**glrR Transcriptional regulatory protein GlrR, Escherichia coli**

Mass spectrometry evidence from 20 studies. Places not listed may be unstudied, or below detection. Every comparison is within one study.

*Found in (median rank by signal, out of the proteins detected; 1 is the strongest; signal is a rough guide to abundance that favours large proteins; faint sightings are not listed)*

- cultured cells (Escherichia coli with Piromyces finnis); no. 260 of 1600 (1 study)
- cultured cells; no. 1100 of 2100 (17 studies, middle half 670 to 1500)
- biofilm; no. 1500 of 2500 (1 study)
- cultured cells (Escherichia coli with Escherichia virus T7); no. 1700 of 2700 (1 study)

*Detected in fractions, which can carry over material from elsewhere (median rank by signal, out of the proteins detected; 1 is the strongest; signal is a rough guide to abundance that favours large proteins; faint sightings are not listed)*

- cultured cells, protein aggregates; no. 600 of 2400 (1 study)

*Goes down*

- Escherichia coli K-12 MG1655 cells grown in Gutnick minimal medium and nitrogen-starved for 24 h; hfq deletion vs wild type: 1.4× (n=3)